## Kdr – Vascular endothelial growth factor receptor 2 in Rattus norvegicus

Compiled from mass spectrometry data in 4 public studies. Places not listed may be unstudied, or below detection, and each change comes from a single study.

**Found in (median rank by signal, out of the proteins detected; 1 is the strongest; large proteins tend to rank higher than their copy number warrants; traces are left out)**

  lung	rank 3100 of 7600 (2 studies, 3000 to 3200)
  glomerulus	rank 3400 of 6200 (1 study)
  heart primordium	rank 5000 of 7200 (1 study)

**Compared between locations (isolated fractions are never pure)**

  Rattus norvegicus; tubules vs glomeruli, after ex vivo perifusion: 9.3-fold lower (n=3)